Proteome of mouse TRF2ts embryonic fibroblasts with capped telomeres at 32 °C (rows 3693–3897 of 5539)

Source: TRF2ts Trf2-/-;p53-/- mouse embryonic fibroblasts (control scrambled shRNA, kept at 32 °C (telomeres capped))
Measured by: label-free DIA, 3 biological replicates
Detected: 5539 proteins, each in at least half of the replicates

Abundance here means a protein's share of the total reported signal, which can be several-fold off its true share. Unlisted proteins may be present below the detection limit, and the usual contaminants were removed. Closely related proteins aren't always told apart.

| gene name | description | amount (ppm) |
| --- | --- | --- |
| Dcp1a | mRNA-decapping enzyme 1A | 14 |
| Stx4 | Syntaxin-4 | 14 |
| Timm10b | Mitochondrial import inner membrane translocase subunit Tim10 B | 14 |
| Mib1 | E3 ubiquitin-protein ligase MIB1 | 14 |
| Hacd3 | Very-long-chain (3R)-3-hydroxyacyl-CoA dehydratase 3 | 14 |
| Gatd1 | Glutamine amidotransferase-like class 1 domain-containing protein 1 | 14 |
| Etv6 | Transcription factor ETV6 | 14 |
| Med27 | Mediator of RNA polymerase II transcription subunit 27 | 14 |
| Taf12 | Transcription initiation factor TFIID subunit 12 | 14 |
| Cab39 | Calcium-binding protein 39 | 14 |
| Limd2 | LIM domain-containing protein 2 | 14 |
| Timp2 | Metalloproteinase inhibitor 2 | 14 |
| Mtcl1 | Microtubule cross-linking factor 1 | 14 |
| Eif2b1 | Translation initiation factor eIF2B subunit alpha | 14 |
| Cmc1 | COX assembly mitochondrial protein homolog | 14 |
| Odr4 | Protein odr-4 homolog | 14 |
| Rab3gap1 | Rab3 GTPase-activating protein catalytic subunit | 14 |
| Ppp2r5a | Serine/threonine-protein phosphatase 2A 56 kDa regulatory subunit alpha isoform | 14 |
| Dhx40 | Probable ATP-dependent RNA helicase DHX40 | 14 |
| Usp19 | Ubiquitin carboxyl-terminal hydrolase 19 | 14 |
| Notch2 | Neurogenic locus notch homolog protein 2 | 14 |
| Camsap1 | Calmodulin-regulated spectrin-associated protein 1 | 14 |
| Vps53 | Vacuolar protein sorting-associated protein 53 homolog | 14 |
| Sdf2l1 | Stromal cell-derived factor 2-like protein 1 | 14 |
| Ciao1 | Probable cytosolic iron-sulfur protein assembly protein CIAO1 | 14 |
| Ddx41 | Probable ATP-dependent RNA helicase DDX41 | 14 |
| Ppwd1 | Peptidylprolyl isomerase domain and WD repeat-containing protein 1 | 14 |
| Mrpl4 | Large ribosomal subunit protein uL4m | 14 |
| Rabgef1 | Rab5 GDP/GTP exchange factor | 14 |
| Ccdc186 | Coiled-coil domain-containing protein 186 | 14 |
| Hectd3 | E3 ubiquitin-protein ligase HECTD3 | 14 |
| Cxadr | Coxsackievirus and adenovirus receptor homolog | 14 |
| Bmpr2 | Bone morphogenetic protein receptor type-2 | 14 |
| Tns3 | Tensin-3 | 14 |
| Nrbp1 | Nuclear receptor-binding protein | 14 |
| Tmf1 | TATA element modulatory factor | 14 |
| Fgd3 | FYVE, RhoGEF and PH domain-containing protein 3 | 14 |
| Arl14ep | ARL14 effector protein | 14 |
| Arhgap18 | Rho GTPase-activating protein 18 | 14 |
| Lamb2 | Laminin subunit beta-2 | 14 |
| Plekhf1 | Pleckstrin homology domain-containing family F member 1 | 14 |
| Bub1 | Mitotic checkpoint serine/threonine-protein kinase BUB1 | 14 |
| Wwtr1 | WW domain-containing transcription regulator protein 1 | 14 |
| Cnot11 | CCR4-NOT transcription complex subunit 11 | 14 |
| Gtpbp10 | GTP-binding protein 10 | 14 |
| Fn3krp | Ketosamine-3-kinase | 14 |
| Map3k7 | Mitogen-activated protein kinase kinase kinase 7 | 14 |
| Zwilch | Protein zwilch homolog | 14 |
| Impa2 | Inositol monophosphatase 2 | 14 |
| Acsl1 | Long-chain-fatty-acid--CoA ligase 1 | 14 |
| Bag5 | BAG family molecular chaperone regulator 5 | 14 |
| Plbd2 | Putative phospholipase B-like 2 | 14 |
| Tdg | G/T mismatch-specific thymine DNA glycosylase | 14 |
| Aspm | Abnormal spindle-like microcephaly-associated protein homolog | 14 |
| Skic8 | Superkiller complex protein 8 | 14 |
| Snx17 | Sorting nexin-17 | 14 |
| Txndc15 | Thioredoxin domain-containing protein 15 | 14 |
| Ppfia3 | Liprin-alpha-3 | 13 |
| Wac | WW domain-containing adapter protein with coiled-coil | 13 |
| Yju2 | Splicing factor YJU2 | 13 |
| Npc2 | NPC intracellular cholesterol transporter 2 | 13 |
| Mcl1 | Induced myeloid leukemia cell differentiation protein Mcl-1 homolog | 13 |
| Kif3c/Kif3b | Kinesin-like protein KIF3C | 13 |
| Ehmt2 | Histone-lysine N-methyltransferase EHMT2 | 13 |
| Papola | Poly(A) polymerase alpha | 13 |
| Strip1 | Striatin-interacting protein 1 | 13 |
| Echdc3 | Enoyl-CoA hydratase domain-containing protein 3, mitochondrial | 13 |
| Acap2 | Arf-GAP with coiled-coil, ANK repeat and PH domain-containing protein 2 | 13 |
| Atp6v0a2 | V-type proton ATPase 116 kDa subunit a 2 | 13 |
| Gpn3 | GPN-loop GTPase 3 | 13 |
| Arl2bp | ADP-ribosylation factor-like protein 2-binding protein | 13 |
| Rtel1 | Regulator of telomere elongation helicase 1 | 13 |
| Rfx1 | MHC class II regulatory factor RFX1 | 13 |
| Dnajc21 | DnaJ homolog subfamily C member 21 | 13 |
| Znrf2 | E3 ubiquitin-protein ligase ZNRF2 | 13 |
| Ube2g1 | Ubiquitin-conjugating enzyme E2 G1 | 13 |
| Zfp91 | E3 ubiquitin-protein ligase ZFP91 | 13 |
| Arhgap12 | Rho GTPase-activating protein 12 | 13 |
| Grpel2 | GrpE protein homolog 2, mitochondrial | 13 |
| Golga7 | Golgin subfamily A member 7 | 13 |
| Ddr2 | Discoidin domain-containing receptor 2 | 13 |
| Zfyve19 | Abscission/NoCut checkpoint regulator | 13 |
| Trafd1 | TRAF-type zinc finger domain-containing protein 1 | 13 |
| Usp36 | Ubiquitin carboxyl-terminal hydrolase 36 | 13 |
| Scrn1 | Secernin-1 | 13 |
| Hpf1 | Histone PARylation factor 1 | 13 |
| Ssna1 | Microtubule nucleation factor SSNA1 | 13 |
| Ascc3 | Activating signal cointegrator 1 complex subunit 3 | 13 |
| Cox6a1 | Cytochrome c oxidase subunit 6A1, mitochondrial | 13 |
| Ppp6c | Serine/threonine-protein phosphatase 6 catalytic subunit | 13 |
| Ndufs5 | NADH dehydrogenase [ubiquinone] iron-sulfur protein 5 | 13 |
| Cotl1 | Coactosin-like protein | 13 |
| Sipa1 | Signal-induced proliferation-associated protein 1 | 13 |
| Slc27a4 | Long-chain fatty acid transport protein 4 | 13 |
| Kpna6 | Importin subunit alpha-7 | 13 |
| Nceh1 | Neutral cholesterol ester hydrolase 1 | 13 |
| Vps37a | Vacuolar protein sorting-associated protein 37A | 13 |
| Sclt1 | Sodium channel and clathrin linker 1 | 13 |
| Syf2 | Pre-mRNA-splicing factor SYF2 | 13 |
| Pycr1 | Pyrroline-5-carboxylate reductase 1, mitochondrial | 13 |
| Fer | Tyrosine-protein kinase Fer | 13 |
| Gtf3c1 | General transcription factor 3C polypeptide 1 | 13 |
| Rassf1 | Ras association domain-containing protein 1 | 13 |
| Man1a2 | Mannosyl-oligosaccharide 1,2-alpha-mannosidase IB | 13 |
| Abhd11 | sn-1-specific diacylglycerol lipase ABHD11 | 13 |
| Uck2 | Uridine-cytidine kinase 2 | 13 |
| Tdp1 | Tyrosyl-DNA phosphodiesterase 1 | 13 |
| Ift74 | Intraflagellar transport protein 74 homolog | 13 |
| Nudt2 | Bis(5'-nucleosyl)-tetraphosphatase [asymmetrical] | 13 |
| Fam118b | Protein FAM118B | 13 |
| Xpot | Exportin-T | 13 |
| Shoc2 | Leucine-rich repeat protein SHOC-2 | 13 |
| Wfs1 | Wolframin | 13 |
| Lsm1 | U6 snRNA-associated Sm-like protein LSm1 | 13 |
| R3hdm4 | R3H domain-containing protein 4 | 13 |
| Gde1 | Glycerophosphodiester phosphodiesterase 1 | 13 |
| Fam185a | Protein FAM185A | 13 |
| Thap11 | THAP domain-containing protein 11 | 13 |
| Stk38l | Serine/threonine-protein kinase 38-like | 13 |
| Srgap2 | SLIT-ROBO Rho GTPase-activating protein 2 | 13 |
| Orc4 | Origin recognition complex subunit 4 | 13 |
| Stxbp3 | Syntaxin-binding protein 3 | 13 |
| Fbxo28 | F-box only protein 28 | 13 |
| Creb1 | Cyclic AMP-responsive element-binding protein 1 | 13 |
| Ckb | Creatine kinase B-type | 13 |
| Haus4 | HAUS augmin-like complex subunit 4 | 13 |
| Nsl1 | Kinetochore-associated protein NSL1 homolog | 13 |
| Nle1 | Notchless protein homolog 1 | 13 |
| Nhlrc3 | NHL repeat-containing protein 3 | 13 |
| Washc4 | WASH complex subunit 4 | 13 |
| Abcg2 | Broad substrate specificity ATP-binding cassette transporter ABCG2 | 13 |
| Mrpl48 | Large ribosomal subunit protein mL48 | 13 |
| Uck1 | Uridine-cytidine kinase 1 | 13 |
| Ints3 | Integrator complex subunit 3 | 13 |
| Eef1akmt1 | EEF1A lysine methyltransferase 1 | 13 |
| Cenpa | Histone H3-like centromeric protein A | 13 |
| Myd88 | Myeloid differentiation primary response protein MyD88 | 13 |
| Mecp2 | Methyl-CpG-binding protein 2 | 13 |
| Bcl9l | B-cell CLL/lymphoma 9-like protein | 13 |
| Rb1cc1 | RB1-inducible coiled-coil protein 1 | 13 |
| Dnajc1 | DnaJ homolog subfamily C member 1 | 13 |
| Pi4k2a | Phosphatidylinositol 4-kinase type 2-alpha | 13 |
| Slmap | Sarcolemmal membrane-associated protein | 13 |
| Tbrg4 | FAST kinase domain-containing protein 4 | 13 |
| Renbp | N-acylglucosamine 2-epimerase | 13 |
| Gpalpp1 | GPALPP motifs-containing protein 1 | 13 |
| Stim2 | Stromal interaction molecule 2 | 13 |
| Zgpat | Zinc finger CCCH-type with G patch domain-containing protein | 13 |
| Senp1 | Sentrin-specific protease 1 | 13 |
| Sapcd2 | Suppressor APC domain-containing protein 2 | 13 |
| Clk3 | Dual specificity protein kinase CLK3 | 13 |
| Dis3l2 | DIS3-like exonuclease 2 | 13 |
| Mapre3 | Microtubule-associated protein RP/EB family member 3 | 13 |
| Armc8 | Armadillo repeat-containing protein 8 | 13 |
| Tusc1 | Tumor suppressor candidate gene 1 protein homolog | 13 |
| Nme7 | Nucleoside diphosphate kinase homolog 7 | 13 |
| Wdr48 | WD repeat-containing protein 48 | 13 |
| Gne | Bifunctional UDP-N-acetylglucosamine 2-epimerase/N-acetylmannosamine kinase | 13 |
| Med24 | Mediator of RNA polymerase II transcription subunit 24 | 13 |
| Mtif2 | Translation initiation factor IF-2, mitochondrial | 13 |
| Aldh4a1 | Delta-1-pyrroline-5-carboxylate dehydrogenase, mitochondrial | 13 |
| Rgs19 | Regulator of G-protein signaling 19 | 13 |
| Tanc1 | Protein TANC1 | 13 |
| Hmgcl | Hydroxymethylglutaryl-CoA lyase, mitochondrial | 13 |
| Rab3a | Ras-related protein Rab-3A | 13 |
| Epb41 | Protein 4.1 | 13 |
| Znf148 | Zinc finger protein 148 | 13 |
| Mmtag2 | Multiple myeloma tumor-associated protein 2 homolog | 13 |
| Heatr5b | HEAT repeat-containing protein 5B | 13 |
| Eps15 | Epidermal growth factor receptor substrate 15 | 13 |
| Mtrf1l | Peptide chain release factor 1-like, mitochondrial | 13 |
| Amotl2 | Angiomotin-like protein 2 | 13 |
| Amdhd2 | N-acetylglucosamine-6-phosphate deacetylase | 13 |
| Dusp12 | Dual specificity protein phosphatase 12 | 13 |
| Tango6 | Transport and Golgi organization protein 6 homolog | 12 |
| Stambpl1 | AMSH-like protease | 12 |
| Pdzd8 | PDZ domain-containing protein 8 | 12 |
| Osbpl11 | Oxysterol-binding protein-related protein 11 | 12 |
| Ddias | DNA damage-induced apoptosis suppressor protein | 12 |
| Stx17 | Syntaxin-17 | 12 |
| Prkg2 | cGMP-dependent protein kinase 2 | 12 |
| Slc4a2 | Anion exchange protein 2 | 12 |
| Gcc2 | GRIP and coiled-coil domain-containing protein 2 | 12 |
| Nectin2 | Nectin-2 | 12 |
| Golga1 | Golgin subfamily A member 1 | 12 |
| Elp5 | Elongator complex protein 5 | 12 |
| Cnot10 | CCR4-NOT transcription complex subunit 10 | 12 |
| Id1 | DNA-binding protein inhibitor ID-1 | 12 |
| Paxip1 | PAX-interacting protein 1 | 12 |
| Ldb1 | LIM domain-binding protein 1 | 12 |
| Atg5 | Autophagy protein 5 | 12 |
| Patl1 | Protein PAT1 homolog 1 | 12 |
| Lrrc58 | Leucine-rich repeat-containing protein 58 | 12 |
| Chchd4 | Mitochondrial intermembrane space import and assembly protein 40 | 12 |
| Mfn1 | Mitofusin-1 | 12 |
| Minpp1 | Multiple inositol polyphosphate phosphatase 1 | 12 |
| Ank2 | Ankyrin-2 | 12 |
| Baz1a | Bromodomain adjacent to zinc finger domain protein 1A | 12 |
| Cuedc2 | CUE domain-containing protein 2 | 12 |
| Pcdh19 | Protocadherin-19 | 12 |
| Gk | Glycerol kinase | 12 |
| Npepl1 | Probable aminopeptidase NPEPL1 | 12 |
| Wwox | WW domain-containing oxidoreductase | 12 |
| Washc3 | WASH complex subunit 3 | 12 |
| Stat3 | Signal transducer and activator of transcription 3 | 12 |